# 5580074 (5-formyltetrahydrofolate cyclo-ligase), Aedes aegypti [A0A6I8T510]

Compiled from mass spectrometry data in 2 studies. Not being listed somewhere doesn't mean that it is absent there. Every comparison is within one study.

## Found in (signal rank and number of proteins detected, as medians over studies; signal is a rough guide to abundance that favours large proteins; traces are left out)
  testis (Aedes aegypti with Wolbachia pipientis); #73 of 2400 (1 study)
  larva; #300 of 860 (1 study)
  embryo (Aedes aegypti with Wolbachia pipientis); #410 of 1000 (1 study)

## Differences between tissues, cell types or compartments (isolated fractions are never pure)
  Aedes aegypti; early embryo vs testis: 4.1x lower (n=3)